## Protein content of cultured Photorhabdus laumondii cells (rows 1–210 of 1265)

Photorhabdus laumondii is a Gram-negative bacterium that lives in mutualism with nematodes and kills insect larvae, and it makes many specialized metabolites such as nonribosomal peptides. The underlying study asked how the Hfq-dependent small RNA ArcZ controls this metabolism by pairing with the mRNA of HexA, a repressor of specialized metabolite genes. This page ranks proteins in cells of cultured strains from that work, digested with trypsin and measured by LC-MS/MS, using spectral counts from a fresh database search.

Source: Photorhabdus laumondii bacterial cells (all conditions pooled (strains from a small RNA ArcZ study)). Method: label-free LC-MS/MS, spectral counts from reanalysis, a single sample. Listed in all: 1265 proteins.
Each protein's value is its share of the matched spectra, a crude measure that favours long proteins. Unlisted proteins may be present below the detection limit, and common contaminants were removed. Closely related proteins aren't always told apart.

| symbol | accession | description | share (ppm) |
| --- | --- | --- | --- |
| groL | A0A6L9JV45 | Chaperonin GroEL | 22000 |
| tuf | A0A6L9JR63 | Elongation factor Tu | 21000 |
| dnaK | A0A6L9JP01 | Chaperone protein DnaK | 12000 |
| fusA | A0A6L9JJP8 | Elongation factor G | 10000 |
| atpD | A0A6L9JNE6 | ATP synthase subunit beta | 10000 |
| tsf | A0A6L9JPS2 | Elongation factor Ts | 8100 |
| rpsA | A0A6L9JGS6 | 30S ribosomal protein S1 | 7900 |
| rpoC | A0A6L9JQR1 | DNA-directed RNA polymerase subunit beta' | 7800 |
| rpoB | A0A6L9JQJ9 | DNA-directed RNA polymerase subunit beta | 7500 |
| tig | A0A6L9JNC1 | Trigger factor | 7400 |
| infB | A0A6L9JKA8 | Translation initiation factor IF-2 | 7200 |
| mdh | A0A6L9JKT8 | Malate dehydrogenase | 7200 |
| eno | A0A6L9JU54 | Enolase | 6000 |
| GPY51_05945 | A0A6L9JHU2 | Uncharacterized protein | 6000 |
| ompC | A0A6L9JEQ6 | Porin OmpC | 6000 |
| acnB | A0A6L9JHQ3 | Aconitate hydratase B | 5800 |
| gapA | A0A6L9JG18 | Glyceraldehyde-3-phosphate dehydrogenase | 5500 |
| htpG | A0A6L9JJ20 | Chaperone protein HtpG | 5200 |
| rpoA | A0A6L9JPG9 | DNA-directed RNA polymerase subunit alpha | 5200 |
| pnp | A0A6L9JNZ7 | Polyribonucleotide nucleotidyltransferase | 5000 |
| nusA | A0A6L9JKR9 | Transcription termination/antitermination protein NusA | 4900 |
| atpA | A0A6L9JTA1 | ATP synthase subunit alpha | 4800 |
| rplA | A0A6L9JU07 | Large ribosomal subunit protein uL1 | 4700 |
| kbl | A0A6L9JRC1 | 2-amino-3-ketobutyrate coenzyme A ligase | 4700 |
| rpsD | A0A6L9JPG6 | Small ribosomal subunit protein uS4 | 4700 |
| lon | A0A6L9JIZ3 | Lon protease | 4600 |
| GPY51_01380 | A0A6L9JME1 | Isocitrate dehydrogenase | 4100 |
| GPY51_02795 | A0A6L9JJ64 | Citrate synthase | 4000 |
| rplB | A0A6L9JU67 | Large ribosomal subunit protein uL2 | 4000 |
| tkt | A0A6L9JJE9 | Transketolase | 3700 |
| glyS | A0A6L9JKY7 | Glycine--tRNA ligase beta subunit | 3600 |
| pgk | A0A6L9JJ51 | Phosphoglycerate kinase | 3500 |
| rpsB | A0A6L9JKI1 | Small ribosomal subunit protein uS2 | 3500 |
| thrA | A0A6L9JP66 | Bifunctional aspartokinase/homoserine dehydrogenase | 3500 |
| GPY51_17440 | A0A6L9JMI1 | DNA-binding protein | 3500 |
| ompA | A0A6L9JDQ2 | Outer membrane protein A | 3400 |
| aceE | A0A6L9JKQ6 | Pyruvate dehydrogenase E1 component | 3400 |
| pepN | A0A6L9JHA6 | Aminopeptidase N | 3400 |
| rplI | A0A6L9JUS4 | Large ribosomal subunit protein bL9 | 3400 |
| pal | A0A6L9JI69 | Peptidoglycan-associated lipoprotein | 3300 |
| rplL | A0A6L9JPT5 | Large ribosomal subunit protein bL12 | 3200 |
| ettA | A0A6L9JRA0 | Energy-dependent translational throttle protein EttA | 3200 |
| deaD | A0A6L9JST2 | ATP-dependent RNA helicase DeaD | 3100 |
| fumC | A0A6L9JJF7 | Fumarate hydratase class II | 3100 |
| hpaE | A0A6L9JJ76 | 5-carboxymethyl-2-hydroxymuconate semialdehyde dehydrogenase | 3000 |
| gndA | A0A6L9JIG6 | 6-phosphogluconate dehydrogenase, decarboxylating | 3000 |
| metG | A0A6L9JI45 | Methionine--tRNA ligase | 3000 |
| hpaB | A0A6L9JNE8 | 4-hydroxyphenylacetate 3-monooxygenase, oxygenase component | 3000 |
| sucA | A0A6L9JM94 | 2-oxoglutarate dehydrogenase E1 component | 3000 |
| sucD | A0A6L9JF05 | Succinate--CoA ligase | 2900 |
| glmS | A0A6L9JVI0 | Glutamine--fructose-6-phosphate aminotransferase [isomerizing] | 2900 |
| sucC | A0A6L9JFM9 | Succinate--CoA ligase | 2800 |
| rplW | A0A6L9JTS1 | Large ribosomal subunit protein uL23 | 2800 |
| pckA | A0A6L9JJS4 | Phosphoenolpyruvate carboxykinase (ATP) | 2800 |
| ggt | A0A6L9JMZ4 | Glutathione hydrolase proenzyme | 2700 |
| GPY51_05675 | A0A6L9JKY3 | Aldehyde dehydrogenase family protein | 2700 |
| gcvP | A0A6L9JHT1 | Glycine dehydrogenase (decarboxylating) | 2700 |
| GPY51_03915 | A0A6L9JGS7 | DUF945 family protein | 2600 |
| tpx | A0A6L9JIW6 | Thiol peroxidase | 2600 |
| prlC | A0A6L9JNL0 | oligopeptidase A | 2600 |
| rplE | A0A6L9JTS8 | Large ribosomal subunit protein uL5 | 2600 |
| lpdA | A0A6L9JLU2 | Dihydrolipoyl dehydrogenase | 2600 |
| GPY51_05565 | A0A6L9JGC1 | Rpn family recombination-promoting nuclease/putative transposase | 2600 |
| glyA | A0A6L9JPF0 | Serine hydroxymethyltransferase | 2600 |
| GPY51_09470 | A0A6L9JIT7 | Thioredoxin peroxidase | 2600 |
| clpB | A0A6L9JLS1 | Chaperone protein ClpB | 2600 |
| GPY51_11870 | A0A6L9JJC4 | Glutamate/aspartate ABC transporter substrate-binding protein | 2500 |
| rpsG | A0A6L9JJX6 | Small ribosomal subunit protein uS7 | 2500 |
| rpsH | A0A6L9JPF7 | Small ribosomal subunit protein uS8 | 2400 |
| rplX | A0A6L9JSR4 | Large ribosomal subunit protein uL24 | 2400 |
| hupA | A0A6L9JV78 | DNA-binding protein HU-alpha | 2400 |
| fabI | A0A6L9JFZ7 | Enoyl-[acyl-carrier-protein] reductase | 2400 |
| adhE | A0A6L9JRQ6 | Aldehyde-alcohol dehydrogenase | 2400 |
| pheT | A0A6L9JJ28 | Phenylalanine--tRNA ligase beta subunit | 2300 |
| GPY51_13220 | A0A6L9JLV3 | Killer protein of pyocin s3 | 2300 |
| ppsA | A0A6L9JID2 | Phosphoenolpyruvate synthase | 2300 |
| putA | A0A6L9JJ78 | Bifunctional protein PutA | 2300 |
| GPY51_08030 | A0A6L9JHH2 | ABC transporter substrate-binding protein | 2300 |
| bamA | A0A6L9JK61 | Outer membrane protein assembly factor BamA | 2300 |
| GPY51_01925 | A0A6L9JJ53 | Hemin-degrading factor | 2200 |
| pyrG | A0A6L9JRM5 | CTP synthase | 2200 |
| GPY51_16160 | A0A6L9JUP4 | Killer protein of pyocin s3 | 2200 |
| ftsZ | A0A6L9JQG4 | Cell division protein FtsZ | 2200 |
| proS | A0A6L9JKK3 | Proline--tRNA ligase | 2200 |
| gyrB | A0A6L9JNQ7 | DNA gyrase subunit B | 2200 |
| polA | A0A6L9JLA7 | DNA polymerase I | 2200 |
| oppA | A0A6L9JM17 | Periplasmic oligopeptide-binding protein OppA | 2200 |
| thrC | A0A6L9JS78 | Threonine synthase | 2200 |
| rho | A0A6L9JM28 | Transcription termination factor Rho | 2200 |
| ftsH | A0A6L9JP09 | ATP-dependent zinc metalloprotease FtsH | 2200 |
| GPY51_03970 | A0A6L9JIT4 | Salicylaldehyde dehydrogenase | 2100 |
| guaA | A0A6L9JM60 | GMP synthase [glutamine-hydrolyzing] | 2100 |
| rne | A0A6L9JLK5 | Ribonuclease E | 2000 |
| fkpA | A0A6L9JSC1 | Peptidyl-prolyl cis-trans isomerase | 2000 |
| aspA | A0A6L9JN08 | Aspartate ammonia-lyase | 2000 |
| fbaA | A0A6L9JJG4 | Fructose-bisphosphate aldolase | 2000 |
| deoB | A0A6L9JSP1 | Phosphopentomutase | 2000 |
| gyrA | A0A6L9JT02 | DNA gyrase subunit A | 2000 |
| GPY51_00960 | A0A6L9JEY3 | NADP-dependent malic enzyme | 1900 |
| atpF | A0A6L9JRU7 | ATP synthase subunit b | 1900 |
| pyk | A0A6L9JL40 | Pyruvate kinase | 1900 |
| lysS | A0A6L9JGM5 | Lysine--tRNA ligase | 1900 |
| GPY51_03460 | A0A6L9JMJ0 | Succinate-semialdehyde dehydrogenase | 1900 |
| manX | A0A6L9JS20 | PTS system mannose-specific EIIAB component | 1900 |
| accA | A0A6L9JPH3 | Acetyl-coenzyme A carboxylase carboxyl transferase subunit alpha | 1900 |
| GPY51_12355 | A0A6L9JK86 | Peptidyl-prolyl cis-trans isomerase | 1900 |
| cysK | A0A6L9JIC4 | Cysteine synthase | 1900 |
| GPY51_23010 | A0A6L9JRX2 | Glycerol dehydrogenase | 1900 |
| pepB | A0A6L9JSN4 | Peptidase B | 1900 |
| valS | A0A6L9JNE7 | Valine--tRNA ligase | 1800 |
| ligA | A0A6L9JMC4 | DNA ligase | 1800 |
| clpX | A0A6L9JJD0 | ATP-dependent Clp protease ATP-binding subunit ClpX | 1800 |
| carB | A0A6L9JNM4 | Carbamoyl phosphate synthase large chain | 1800 |
| luxS | A0A6L9JUC3 | S-ribosylhomocysteine lyase | 1800 |
| aceF | A0A6L9JLF1 | Acetyltransferase component of pyruvate dehydrogenase complex | 1800 |
| tolC | A0A6L9JMY8 | Outer membrane protein TolC | 1800 |
| GPY51_00350 | A0A6L9JIC2 | Aminotransferase | 1800 |
| GPY51_04735 | A0A6L9JJW5 | PAS domain-containing protein | 1800 |
| guaB | A0A6L9JFE6 | Inosine-5'-monophosphate dehydrogenase | 1800 |
| fabF | A0A6L9JLJ1 | 3-oxoacyl-[acyl-carrier-protein] synthase 2 | 1800 |
| GPY51_18500 | A0A6L9JT05 | Transporter substrate-binding domain-containing protein | 1800 |
| leuS | A0A6L9JN13 | Leucine--tRNA ligase | 1800 |
| ppiD | A0A6L9JNT7 | Periplasmic chaperone PpiD | 1800 |
| odhB | A0A6L9JJH7 | Dihydrolipoyllysine-residue succinyltransferase component of 2-oxoglutarate dehydrogenase complex | 1800 |
| purA | A0A6L9JR81 | Adenylosuccinate synthetase | 1700 |
| hslU | A0A6L9JI89 | ATP-dependent protease ATPase subunit HslU | 1700 |
| lpp | A0A6L9JLT3 | Major outer membrane lipoprotein Lpp | 1700 |
| serC | A0A6L9JKV7 | Phosphoserine aminotransferase | 1700 |
| gpmA | A0A6L9JJE0 | 2,3-bisphosphoglycerate-dependent phosphoglycerate mutase | 1700 |
| aroG | A0A6L9JM44 | Phospho-2-dehydro-3-deoxyheptonate aldolase | 1700 |
| rplF | A0A6L9JPF6 | Large ribosomal subunit protein uL6 | 1700 |
| der | A0A6L9JFU6 | GTPase Der | 1700 |
| GPY51_04505 | A0A6L9JGH1 | Phospholipase | 1700 |
| serS | A0A6L9JHX1 | Serine--tRNA ligase | 1700 |
| sdhA | A0A6L9JG92 | Succinate dehydrogenase flavoprotein subunit | 1700 |
| GPY51_15780 | A0A6L9JUI7 | Branched-chain alpha-keto acid dehydrogenase | 1700 |
| pheA | A0A6L9JQ60 | Bifunctional chorismate mutase/prephenate dehydratase | 1700 |
| acnA | A0A6L9JSY9 | Aconitate hydratase | 1700 |
| ileS | A0A6L9JNN1 | Isoleucine--tRNA ligase | 1600 |
| GPY51_09035 | A0A6L9JHY0 | peptidase Do | 1600 |
| rplS | A0A6L9JLR5 | Large ribosomal subunit protein bL19 | 1600 |
| glpK | A0A6L9JGY4 | Glycerol kinase | 1600 |
| GPY51_22865 | A0A6L9JV36 | Aminotransferase | 1600 |
| GPY51_13265 | A0A6L9JTC1 | Insecticidal toxin complex protein TccB | 1600 |
| rpoD | A0A6L9JME3 | RNA polymerase sigma factor RpoD | 1600 |
| rpsF | A0A6L9JML8 | Small ribosomal subunit protein bS6 | 1600 |
| rplV | A0A6L9JPE8 | Large ribosomal subunit protein uL22 | 1600 |
| rpsC | A0A6L9JPJ5 | Small ribosomal subunit protein uS3 | 1600 |
| rplO | A0A6L9JWU9 | Large ribosomal subunit protein uL15 | 1600 |
| GPY51_15770 | A0A6L9JRD0 | Polyketide synthase | 1500 |
| iolG | A0A6L9JH77 | Inositol 2-dehydrogenase | 1500 |
| gltX | A0A6L9JF38 | Glutamate--tRNA ligase | 1500 |
| secA | A0A6L9JLS4 | Protein translocase subunit SecA | 1500 |
| metE | A0A6L9JUW1 | 5-methyltetrahydropteroyltriglutamate--homocysteine methyltransferase | 1500 |
| GPY51_22880 | A0A6L9JQG5 | NADPH:quinone reductase | 1500 |
| pepD | A0A6L9JLP9 | Cytosol non-specific dipeptidase | 1500 |
| manZ | A0A6L9JXA6 | PTS mannose transporter subunit IID | 1500 |
| dnaJ | A0A6L9JNP1 | Chaperone protein DnaJ | 1500 |
| sspA | A0A6L9JJN5 | Stringent starvation protein A | 1500 |
| nrdA | A0A6L9JM42 | Ribonucleoside-diphosphate reductase | 1500 |
| bamC | A0A6L9JHH5 | Outer membrane protein assembly factor BamC | 1500 |
| pepA | A0A6L9JS21 | Probable cytosol aminopeptidase | 1500 |
| prs | A0A6L9JI29 | Ribose-phosphate pyrophosphokinase | 1500 |
| rplM | A0A6L9JQR6 | Large ribosomal subunit protein uL13 | 1400 |
| nuoG | A0A6L9JWE0 | NADH-quinone oxidoreductase | 1400 |
| pmbA | A0A6L9JWN0 | Metalloprotease PmbA | 1400 |
| GPY51_01635 | A0A6L9JFS6 | ABC transporter substrate-binding protein | 1400 |
| groES | A0A6L9JSS4 | Co-chaperonin GroES | 1400 |
| purB | A0A6L9JF32 | Adenylosuccinate lyase | 1400 |
| rlmJ | A0A6L9JST6 | Ribosomal RNA large subunit methyltransferase J | 1400 |
| GPY51_13850 | A0A6L9JQA5 | Catalase | 1400 |
| glmM | A0A6L9JTD4 | Phosphoglucosamine mutase | 1400 |
| GPY51_09565 | A0A6L9JI84 | 2',3'-cyclic-nucleotide 2'-phosphodiesterase/3'-nucleotidase | 1400 |
| tal | A0A6L9JQV7 | Transaldolase | 1400 |
| purL | A0A6L9JTV8 | Phosphoribosylformylglycinamidine synthase | 1400 |
| argS | A0A6L9JR10 | Arginine--tRNA ligase | 1400 |
| ilvC | A0A6L9JJ35 | Ketol-acid reductoisomerase (NADP(+)) | 1400 |
| aspS | A0A6L9JKN8 | Aspartate--tRNA ligase | 1400 |
| rplC | A0A6L9JQW2 | Large ribosomal subunit protein uL3 | 1400 |
| rpmA | A0A6L9JQ27 | Large ribosomal subunit protein bL27 | 1400 |
| GPY51_11040 | A0A6L9JNS8 | Ubiquinol oxidase subunit 2 | 1400 |
| recA | A0A6L9JLI1 | Protein RecA | 1300 |
| alaS | A0A6L9JLQ7 | Alanine--tRNA ligase | 1300 |
| zapB | A0A6L9JLE8 | Cell division protein ZapB | 1300 |
| GPY51_00300 | A0A6L9JIB6 | Glycosyltransferase | 1300 |
| GPY51_09350 | A0A6L9JI33 | Nucleotide-binding protein GPY51_09350 | 1300 |
| asnA | A0A6L9JT92 | Aspartate--ammonia ligase | 1300 |
| adk | A0A6L9JJP1 | Adenylate kinase | 1300 |
| fabG | A0A6L9JFR1 | 3-oxoacyl-[acyl-carrier-protein] reductase | 1300 |
| ilvD | A0A6L9JK77 | Dihydroxy-acid dehydratase | 1300 |
| ndk | A0A6L9JFT1 | Nucleoside diphosphate kinase | 1300 |
| rplJ | A0A6L9JMQ3 | Large ribosomal subunit protein uL10 | 1300 |
| rplP | A0A6L9JU46 | Large ribosomal subunit protein uL16 | 1300 |
| ppa | A0A6L9JM01 | Inorganic pyrophosphatase | 1300 |
| hflC | A0A6L9JP40 | Protein HflC | 1300 |
| atpG | A0A6L9JNI1 | ATP synthase gamma chain | 1300 |
| lrp | A0A6L9JIC8 | Leucine-responsive regulatory protein | 1300 |
| purC | A0A6L9JFH3 | Phosphoribosylaminoimidazole-succinocarboxamide synthase | 1300 |
| pheS | A0A6L9JFA5 | Phenylalanine--tRNA ligase alpha subunit | 1300 |
| cysI | A0A6L9JM61 | Sulfite reductase | 1200 |
| ychF | A0A6L9JL34 | Ribosome-binding ATPase YchF | 1200 |
| GPY51_13010 | A0A6L9JT83 | Lipoprotein | 1200 |
| ftnA | A0A6L9JW57 | Ferritin | 1200 |
| rihB | A0A6L9JLJ7 | Ribonucleoside hydrolase | 1200 |
| GPY51_03975 | A0A6L9JJG7 | Polyketide cyclase | 1200 |
| GPY51_11315 | A0A6L9JMS0 | Tetratricopeptide repeat protein | 1200 |
| GPY51_18545 | A0A6L9JSL3 | S1 RNA-binding domain-containing protein | 1200 |
| typA | A0A6L9JPV0 | Large ribosomal subunit assembly factor BipA | 1200 |
| GPY51_13260 | A0A6L9JSS2 | Virulence plasmid A protein | 1200 |
| GPY51_20055 | A0A6L9JSC2 | Phosphate acetyltransferase | 1200 |

Chaperones (GroEL, DnaK, HtpG, trigger factor), translation factors (EF-Tu, EF-G, EF-Ts, IF-2) and RNA polymerase subunits lead the list, as expected of growing bacterial cells, alongside glycolytic and TCA-cycle enzymes and the outer-membrane proteins OmpC, OmpA and Pal. Enzymes of 4-hydroxyphenylacetate breakdown (HpaB, HpaE) also rank high. Values are each protein's share of all assigned spectra, not absolute amounts. The material comes from strains of a regulatory RNA study, so the exact genotype and growth stage behind this run are not specified.